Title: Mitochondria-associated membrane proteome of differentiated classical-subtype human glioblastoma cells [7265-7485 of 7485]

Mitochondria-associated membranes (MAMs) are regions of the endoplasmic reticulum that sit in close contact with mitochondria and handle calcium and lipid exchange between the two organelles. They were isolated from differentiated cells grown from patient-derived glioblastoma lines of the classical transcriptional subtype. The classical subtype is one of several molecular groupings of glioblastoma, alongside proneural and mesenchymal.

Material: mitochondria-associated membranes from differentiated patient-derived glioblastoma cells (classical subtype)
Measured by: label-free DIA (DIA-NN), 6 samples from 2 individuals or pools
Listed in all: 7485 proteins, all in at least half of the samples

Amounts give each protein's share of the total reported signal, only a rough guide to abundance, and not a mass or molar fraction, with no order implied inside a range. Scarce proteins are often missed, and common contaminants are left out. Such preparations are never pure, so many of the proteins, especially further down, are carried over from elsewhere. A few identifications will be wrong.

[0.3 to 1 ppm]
ABCB11 Bile salt export pump [usual location: apical cell membrane and recycling endosome membrane]
ABHD5 1-acylglycerol-3-phosphate O-acyltransferase ABHD5 [usual location: cytoplasm and lipid droplet]
AHR Aryl hydrocarbon receptor [usual location: cytoplasm and nucleus]
ALK ALK tyrosine kinase receptor [usual location: cell membrane]
ANGPT2 Angiopoietin-2 [usual location: secreted]
AP4E1 AP-4 complex subunit epsilon-1 [usual location: Golgi]
ARHGEF28 Rho guanine nucleotide exchange factor 28 [usual location: cytoplasm and cell membrane]
ASAP3 Arf-GAP with SH3 domain, ANK repeat and PH domain-containing protein 3 [usual location: cytoplasm]
ASPM Abnormal spindle-like microcephaly-associated protein [usual location: cytoplasm and cytoskeleton]
ATP4A Potassium-transporting ATPase alpha chain 1 [usual location: apical cell membrane]
ATXN7L3 Ataxin-7-like protein 3 [usual location: nucleus]
B4GALNT4 N-acetyl-beta-glucosaminyl-glycoprotein 4-beta-N-acetylgalactosaminyltransferase 1 [usual location: Golgi]
BAALC Brain and acute leukemia cytoplasmic protein [usual location: cytoplasm and synapse]
BFAR Bifunctional apoptosis regulator [usual location: endoplasmic reticulum]
BICC1 Protein bicaudal C homolog 1 [usual location: cytoplasm]
BMERB1 bMERB domain-containing protein 1
C15orf39 Uncharacterized protein C15orf39
C3orf38 Uncharacterized protein C3orf38
CACNB3 Voltage-dependent L-type calcium channel subunit beta-3 [usual location: cytoplasm]
CASD1 N-acetylneuraminate (7)9-O-acetyltransferase [usual location: Golgi]
CASP7 Caspase-7 [usual location: cytoplasm and cytosol]
CBS Cystathionine beta-synthase [usual location: cytoplasm and nucleus]
CDAN1 Codanin-1 [usual location: cytoplasm and nucleus]
CDC123 Translation initiation factor eIF2 assembly protein [usual location: cytoplasm]
CDC42EP2 Cdc42 effector protein 2 [usual location: endomembrane system and cytoplasm]
CMPK2 UMP-CMP kinase 2, mitochondrial [usual location: mitochondrion]
DBF4 Protein DBF4 homolog A [usual location: nucleus]
DCK Deoxycytidine kinase [usual location: nucleus]
DCTPP1 dCTP pyrophosphatase 1 [usual location: mitochondrion and nucleus]
DCUN1D1 DCN1-like protein 1 [usual location: nucleus and cytoplasm]
DEAF1 Deformed epidermal autoregulatory factor 1 homolog [usual location: nucleus and cytoplasm]
DEPDC1B DEP domain-containing protein 1B
DESI2 Deubiquitinase DESI2 [usual location: cytoplasm]
DNAJC17 DnaJ homolog subfamily C member 17 [usual location: cytoplasm and nucleus]
DNMT3B DNA (cytosine-5)-methyltransferase 3B [usual location: nucleus]
DYNC1I1 Cytoplasmic dynein 1 intermediate chain 1 [usual location: cytoplasm and chromosome]
ENGASE Cytosolic endo-beta-N-acetylglucosaminidase [usual location: cytoplasm and cytosol]
FAAP100 Fanconi anemia core complex-associated protein 100 [usual location: nucleus]
FAM117B Protein FAM117B
FAM168A Protein FAM168A
FAM76B Protein FAM76B [usual location: nucleus]
FANCG Fanconi anemia group G protein [usual location: nucleus and cytoplasm]
FBXL15 F-box/LRR-repeat protein 15 [usual location: cytoplasm]
FERRY3 Ferry endosomal RAB5 effector complex subunit 3 [usual location: cytoplasm and early endosome]
FHL3 Four and a half LIM domains protein 3 [usual location: nucleus and cytoplasm]
FILIP1 Filamin-A-interacting protein 1 [usual location: cytoplasm and cytoskeleton]
FUT10 GDP-fucose protein O-fucosyltransferase 3 [usual location: endoplasmic reticulum and Golgi]
GAPDHS Glyceraldehyde-3-phosphate dehydrogenase, testis-specific [usual location: cytoplasm]
GBP4 Guanylate-binding protein 4 [usual location: Golgi and cytoplasm]
GFOD2 Glucose-fructose oxidoreductase domain-containing protein 2 [usual location: secreted and extracellular space]
GFUS GDP-L-fucose synthase
GGCT Gamma-glutamylcyclotransferase
GMCL1 Germ cell-less protein-like 1 [usual location: nucleus]
GMPR2 GMP reductase 2
GOLGA7B Golgin subfamily A member 7B [usual location: cell membrane and Golgi]
GSTT2B Glutathione S-transferase theta-2B [usual location: cytoplasm and cytosol]
HDDC2 5'-deoxynucleotidase HDDC2
HELB DNA helicase B [usual location: nucleus and cytoplasm]
HELZ Probable helicase with zinc finger domain [usual location: nucleus]
HEXIM2 Protein HEXIM2 [usual location: nucleus]
HIVEP2 Transcription factor HIVEP2 [usual location: nucleus]
HOXB7 Homeobox protein Hox-B7 [usual location: nucleus]
IBTK Inhibitor of Bruton tyrosine kinase [usual location: cytoplasm and membrane]
IFI44 Interferon-induced protein 44 [usual location: cytoplasm]
INO80D INO80 complex subunit D [usual location: nucleus]
INSIG1 Insulin-induced gene 1 protein [usual location: endoplasmic reticulum]
ITGB1BP1 Integrin beta-1-binding protein 1 [usual location: nucleus and cytoplasm]
ITPKB Inositol-trisphosphate 3-kinase B [usual location: cytoplasm and cytoskeleton]
JAM2 Junctional adhesion molecule B [usual location: cell membrane and cell junction]
KAT6B Histone acetyltransferase KAT6B [usual location: nucleus]
KMT2E Inactive histone-lysine N-methyltransferase 2E [usual location: chromosome and cytoplasm]
LYST Lysosomal-trafficking regulator [usual location: cytoplasm]
MAGI2 Membrane-associated guanylate kinase, WW and PDZ domain-containing protein 2 [usual location: cytoplasm and late endosome]
MAN1C1 Mannosyl-oligosaccharide 1,2-alpha-mannosidase IC [usual location: Golgi]
MAPRE3 Microtubule-associated protein RP/EB family member 3 [usual location: cytoplasm and cytoskeleton]
MARK1 Serine/threonine-protein kinase MARK1 [usual location: cell membrane and cytoplasm]
MARVELD2 MARVEL domain-containing protein 2 [usual location: cell membrane and cell junction]
METTL14 N(6)-adenosine-methyltransferase non-catalytic subunit METTL14 [usual location: nucleus]
MND1 Meiotic nuclear division protein 1 homolog [usual location: nucleus]
MSI1 RNA-binding protein Musashi homolog 1 [usual location: cytoplasm and nucleus]
MSLN Mesothelin [usual location: cell membrane and Golgi]
MTBP Mdm2-binding protein
MTMR14 Phosphatidylinositol-3,5-bisphosphate 3-phosphatase MTMR14 [usual location: cytoplasm]
NFATC2IP NFATC2-interacting protein [usual location: nucleus and cytoplasm]
NUCKS1 Nuclear ubiquitous casein and cyclin-dependent kinase substrate 1 [usual location: nucleus and chromosome]
OAS1 2'-5'-oligoadenylate synthase 1 [usual location: cytoplasm and mitochondrion]
ORAI2 Protein orai-2 [usual location: cell membrane]
PAPOLG Poly(A) polymerase gamma [usual location: nucleus]
PFDN4 Prefoldin subunit 4 [usual location: nucleus and cytoplasm]
PHAF1 Phagosome assembly factor 1 [usual location: cytoplasm and preautophagosomal structure]
PHF23 PHD finger protein 23 [usual location: nucleus and cytoplasm]
PHLPP2 PH domain leucine-rich repeat-containing protein phosphatase 2 [usual location: cytoplasm and membrane]
PIAS3 E3 SUMO-protein ligase PIAS3 [usual location: cytoplasm and nucleus]
PJA2 E3 ubiquitin-protein ligase Praja-2 [usual location: cytoplasm and cell membrane]
PLCB2 1-phosphatidylinositol 4,5-bisphosphate phosphodiesterase beta-2
PLEKHA3 Pleckstrin homology domain-containing family A member 3 [usual location: Golgi]
PLEKHG2 Pleckstrin homology domain-containing family G member 2
POLD4 DNA polymerase delta subunit 4 [usual location: nucleus]
PRR14L Protein PRR14L
PRUNE2 Protein prune homolog 2 [usual location: cytoplasm]
RAB9B Ras-related protein Rab-9B [usual location: cell membrane and cytoplasmic vesicle]
RNF123 E3 ubiquitin-protein ligase RNF123 [usual location: cytoplasm]
RNF217 E3 ubiquitin-protein ligase RNF217 [usual location: membrane and cytoplasm]
RNF7 RING-box protein 2 [usual location: cytoplasm and nucleus]
SCMH1 Polycomb protein SCMH1 [usual location: nucleus]
SCYL3 Protein-associating with the carboxyl-terminal domain of ezrin [usual location: cytoplasm and Golgi]
SH2B1 SH2B adapter protein 1 [usual location: cytoplasm and membrane]
SH3BGRL Adapter SH3BGRL [usual location: cytoplasm and cytosol]
SHPK Sedoheptulokinase [usual location: cytoplasm]
SHTN1 Shootin-1 [usual location: perikaryon and cell projection]
SLC18B1 MFS-type transporter SLC18B1 [usual location: cytoplasmic vesicle and secretory vesicle membrane]
SMG7 Nonsense-mediated mRNA decay factor SMG7 [usual location: cytoplasm and nucleus]
SMIM19 Small integral membrane protein 19 [usual location: membrane]
SMIM26 Small integral membrane protein 26 [usual location: mitochondrion]
SNUPN Snurportin-1 [usual location: nucleus and cytoplasm]
SPEG Striated muscle preferentially expressed protein kinase [usual location: nucleus]
STX11 Syntaxin-11 [usual location: membrane and Golgi]
SUPT3H Transcription initiation protein SPT3 homolog [usual location: nucleus]
TANGO6 Transport and Golgi organization protein 6 homolog [usual location: membrane]
TBL1Y F-box-like/WD repeat-containing protein TBL1Y [usual location: nucleus]
TLL2 Tolloid-like protein 2 [usual location: secreted]
TMED8 Protein TMED8
TMEM106C Transmembrane protein 106C [usual location: endoplasmic reticulum and membrane]
TMEM134 Transmembrane protein 134 [usual location: membrane and cytoplasm]
TMEM242 Transmembrane protein 242 [usual location: mitochondrion]
TNIP1 TNFAIP3-interacting protein 1 [usual location: cytoplasm and nucleus]
TNRC6B Trinucleotide repeat-containing gene 6B protein [usual location: cytoplasm and p-body]
TP53 Cellular tumor antigen p53 [usual location: cytoplasm and nucleus]
TRAPPC6B Trafficking protein particle complex subunit 6B [usual location: Golgi and endoplasmic reticulum]
TTC28 Tetratricopeptide repeat protein 28 [usual location: cytoplasm and cytoskeleton]
UBE2R2 Ubiquitin-conjugating enzyme E2 R2
USP11 Ubiquitin carboxyl-terminal hydrolase 11 [usual location: nucleus and cytoplasm]
VSIR V-type immunoglobulin domain-containing suppressor of T-cell activation [usual location: cell membrane]
XAF1 XIAP-associated factor 1 [usual location: cytoplasm and nucleus]
XIAP E3 ubiquitin-protein ligase XIAP [usual location: cytoplasm and nucleus]
XPO4 Exportin-4 [usual location: cytoplasm and nucleus]
ZBED6 Zinc finger BED domain-containing protein 6 [usual location: nucleus and nucleolus]
ZBTB44 Zinc finger and BTB domain-containing protein 44 [usual location: nucleus]
ZBTB45 Zinc finger and BTB domain-containing protein 45 [usual location: nucleus]
ZFP30 Zinc finger protein 30 homolog [usual location: nucleus]
ZKSCAN4 Zinc finger protein with KRAB and SCAN domains 4 [usual location: nucleus]
ZNF106 Zinc finger protein 106 [usual location: nucleus and nucleolus]
ZNF14 Zinc finger protein 14 [usual location: nucleus]
ZNF385A Zinc finger protein 385A [usual location: cytoplasm and nucleus]
ZNF397 Zinc finger protein 397 [usual location: nucleus and cytoplasm]
ZNF428 Zinc finger protein 428
ZNF483 Zinc finger protein 483 [usual location: nucleus]
ZNF513 Zinc finger protein 513 [usual location: nucleus]
ZNF521 Zinc finger protein 521 [usual location: nucleus]
ZNF557 Zinc finger protein 557 [usual location: nucleus]
ZNF627 Zinc finger protein 627 [usual location: nucleus]
ZNF639 Zinc finger protein 639 [usual location: nucleus]
ZNF646 Zinc finger protein 646 [usual location: nucleus]
ZNF777 Zinc finger protein 777 [usual location: nucleus]
ZYG11B Protein zyg-11 homolog B [usual location: cytoplasm]
ZZEF1 Zinc finger ZZ-type and EF-hand domain-containing protein 1

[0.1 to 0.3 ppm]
ANKRD55 Ankyrin repeat domain-containing protein 55
ASF1B Histone chaperone ASF1B [usual location: nucleus and cytoplasm]
ATAT1 Alpha-tubulin N-acetyltransferase 1 [usual location: cytoplasm and membrane]
ATF7IP Activating transcription factor 7-interacting protein 1 [usual location: nucleus]
BID BH3-interacting domain death agonist [usual location: cytoplasm and mitochondrion]
C2CD3 C2 domain-containing protein 3 [usual location: cytoplasm and cytoskeleton]
CBLB E3 ubiquitin-protein ligase CBL-B [usual location: cytoplasm]
CDCA7 Cell division cycle-associated protein 7 [usual location: nucleus and cytoplasm]
CEP68 Centrosomal protein of 68 kDa [usual location: cytoplasm and cytoskeleton]
CEP76 Centrosomal protein of 76 kDa [usual location: cytoplasm and cytoskeleton]
CTAGE1 cTAGE family member 2 [usual location: membrane]
CUL9 Cullin-9 [usual location: cytoplasm]
DHPS Deoxyhypusine synthase
DOHH Deoxyhypusine hydroxylase
ELK1 ETS domain-containing protein Elk-1 [usual location: nucleus]
ELSPBP1 Epididymal sperm-binding protein 1 [usual location: secreted]
ENTREP3 Protein ENTREP3 [usual location: membrane]
ESS2 Splicing factor ESS-2 homolog [usual location: nucleus]
FLCN Folliculin [usual location: lysosome and cytoplasm]
FLI1 Friend leukemia integration 1 transcription factor [usual location: nucleus]
GAB1 GRB2-associated-binding protein 1
HBP1 HMG box-containing protein 1 [usual location: nucleus]
JMJD6 Bifunctional arginine demethylase and lysyl-hydroxylase JMJD6 [usual location: nucleus and nucleoplasm]
JRK Jerky protein homolog [usual location: nucleus]
MDM1 Nuclear protein MDM1 [usual location: nucleus and cytoplasm]
MOCS3 Adenylyltransferase and sulfurtransferase MOCS3 [usual location: cytoplasm and cytosol]
MYPOP Myb-related transcription factor, partner of profilin [usual location: nucleus]
NEK6 Serine/threonine-protein kinase Nek6 [usual location: cytoplasm and nucleus]
NUDT16 U8 snoRNA-decapping enzyme [usual location: nucleus and nucleoplasm]
OSGEP tRNA N6-adenosine threonylcarbamoyltransferase [usual location: cytoplasm and nucleus]
PANK4 4'-phosphopantetheine phosphatase [usual location: cytoplasm]
PDCL3 Phosducin-like protein 3 [usual location: cytoplasm and perinuclear region]
POP4 Ribonuclease P protein subunit p29 [usual location: nucleus and nucleolus]
PRDM4 PR domain zinc finger protein 4 [usual location: nucleus]
PRKAR1B cAMP-dependent protein kinase type I-beta regulatory subunit [usual location: cell membrane]
RABGAP1L Rab GTPase-activating protein 1-like [usual location: cytoplasmic vesicle and early endosome]
RIPOR2 Rho family-interacting cell polarization regulator 2 [usual location: cytoplasm and cytoskeleton]
S1PR5 Sphingosine 1-phosphate receptor 5 [usual location: cell membrane]
SLC36A4 Neutral amino acid uniporter 4 [usual location: lysosome]
SPRY3 Protein sprouty homolog 3 [usual location: cytoplasm]
SRF Serum response factor [usual location: nucleus]
TBC1D19 TBC1 domain family member 19
TFAP4 Transcription factor AP-4 [usual location: nucleus]
THSD1 Thrombospondin type-1 domain-containing protein 1 [usual location: endosome membrane and cell junction]
TLE5 TLE family member 5 [usual location: nucleus]
TRERF1 Transcriptional-regulating factor 1 [usual location: nucleus]
TULP4 Tubby-related protein 4 [usual location: cytoplasm]
UBAP1 Ubiquitin-associated protein 1 [usual location: cytoplasm and cytosol]
ZNF276 Zinc finger protein 276 [usual location: nucleus and chromosome]

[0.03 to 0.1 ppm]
BCL9L B-cell CLL/lymphoma 9-like protein [usual location: nucleus]
DUS3L tRNA-dihydrouridine(47) synthase [NAD(P)(+)]-like
FAXC Failed axon connections homolog [usual location: membrane]
FBXO17 F-box only protein 17
KAZN Kazrin [usual location: cytoplasm and cytoskeleton]
KIAA0930 Uncharacterized protein KIAA0930
NBEA Neurobeachin [usual location: cytoplasm and membrane]
PANK2 Pantothenate kinase 2, mitochondrial [usual location: mitochondrion and nucleus]
PFDN5 Prefoldin subunit 5 [usual location: nucleus and cytoplasm]
PPM1D Protein phosphatase 1D [usual location: nucleus and cytoplasm]
RNF138 E3 ubiquitin-protein ligase RNF138 [usual location: chromosome]
SCRN3 Secernin-3
TAB3 TGF-beta-activated kinase 1 and MAP3K7-binding protein 3
TSC22D4 TSC22 domain family protein 4 [usual location: nucleus and cytoplasm]
USP2 Ubiquitin carboxyl-terminal hydrolase 2 [usual location: cytoplasm and perinuclear region]
ZMYM1 Zinc finger MYM-type protein 1 [usual location: nucleus]